## HCF173, Protein HIGH CHLOROPHYLL FLUORESCENCE PHENOTYPE 173, chloroplastic, Arabidopsis thaliana

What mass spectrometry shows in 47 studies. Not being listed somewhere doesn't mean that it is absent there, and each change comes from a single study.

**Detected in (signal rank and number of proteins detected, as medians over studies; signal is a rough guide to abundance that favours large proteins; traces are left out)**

- shoot	#950 of 4100 (4 studies, 680 to 1400)
- leaf epidermis (Arabidopsis thaliana with Fusarium graminearum)	#910 of 3600 (1 study)
- rosette	#1000 of 3800 (3 studies, 740 to 1100)
- seedling	#1100 of 4500 (12 studies, middle half 790 to 1600)
- leaf	#880 of 2600 (11 studies, middle half 640 to 1000)
- seedling (Arabidopsis thaliana with Actinacidiphila bryophytorum)	#840 of 2400 (1 study)
- seedling (Arabidopsis thaliana with Actinacidiphila cocklensis)	#850 of 2400 (1 study)
- leaf epidermis	#1500 of 3700 (1 study)
- whole plant	#2300 of 4600 (5 studies, 600 to 3800)

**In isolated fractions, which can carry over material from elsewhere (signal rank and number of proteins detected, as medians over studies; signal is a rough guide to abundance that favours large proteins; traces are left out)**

- thylakoid, stroma lamellae	#70 of 410 (1 study)
- leaf nuclei, nuclear extract	#170 of 1600 (1 study)
- leaf, thylakoid BN-PAGE band 1	#140 of 460 (1 study)
- leaf, chloroplasts	#250 of 1400 (1 study)
- leaf, thylakoid membranes	#380 of 1600 (2 studies, 230 to 520)
- leaf, cell wall	#680 of 2300 (1 study)
- chloroplasts	#900 of 3700 (1 study)

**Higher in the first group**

- clpc1 mutant vs wild type, in seedlings of Arabidopsis thaliana Col-0: 1.8-fold (n=3)
- 24 h white light vs 0 h (etiolated), in whole seedlings of Arabidopsis thaliana Col-0 grown 3 days in the dark: 2.7-fold (n=3)
- 48 h white light vs 0 h (etiolated), in whole seedlings of Arabidopsis thaliana Col-0 grown 3 days in the dark: 4.2-fold (n=3)
- 72 h white light vs 0 h (etiolated), in whole seedlings of Arabidopsis thaliana Col-0 grown 3 days in the dark: 5-fold (n=3)
- 96 h white light vs 0 h (etiolated), in whole seedlings of Arabidopsis thaliana Col-0 grown 3 days in the dark: 6.8-fold (n=3)

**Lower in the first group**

- simultaneous copper and iron deficiency vs control, in rosette leaves of hydroponically grown Arabidopsis thaliana Col-0 plants: 1.6-fold (n=4)
- 150 mM NaCl for 2 days vs untreated, in Col-0, in seedlings of Arabidopsis thaliana Col-0: 2.1-fold (n=3)
- 150 mM NaCl for 2 days vs untreated, in bes1-D, in seedlings of Arabidopsis thaliana bes1-D mutant: 4.2-fold (n=3)
- lincomycin vs untreated, in Col-0, in 6-day-old Arabidopsis thaliana Col-0 seedlings: quantified only in Col-0 control (n=3)
- lincomycin vs untreated, in gun1-102 mutant, in 6-day-old Arabidopsis thaliana gun1-102 mutant seedlings: quantified only in gun1 control (n=3)
- var1-1 mutant vs wild type, under cold stress at 12 °C, in whole Arabidopsis thaliana plants: 2.3-fold (n=3)
- nitrogen starvation vs control with nitrogen, in Arabidopsis thaliana Col-0 plants: 2.8-fold (n=4)
- nitrogen starvation vs control with nitrogen, in atg5 knockout, in Arabidopsis thaliana plants: 9.4-fold (n=4)
- carbon starvation vs control with carbon, in atg7 knockout, in Arabidopsis thaliana plants: 2.6-fold (n=4)
- nitrogen starvation vs control with nitrogen, in atg7 knockout, in Arabidopsis thaliana plants: 3.9-fold (n=4); this study has 2 more such comparisons

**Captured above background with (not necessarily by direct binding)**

- UV crosslinked vs non-crosslinked oligo(dT) capture, in oligo(dT) RNA interactome capture pull-downs from leaves of mature Arabidopsis thaliana Col-0 plants: 22-fold (n=4)
- RGA-TurboID pull-down vs GFP-TurboID control, in streptavidin pull-downs from Arabidopsis thaliana seedlings expressing RGA-TurboID vs streptavidin pull-downs from Arabidopsis thaliana seedlings expressing GFP-TurboID: 2.2-fold (n=3)
- m7GTP cap pull-down vs blank agarose bead control, mock-inoculated, in m7GTP cap pull-downs from whole eif4e1 knockout Arabidopsis thaliana plants vs blank agarose bead pull-downs from whole eif4e1 knockout Arabidopsis thaliana plants: quantified only in KO mock cap (n=2)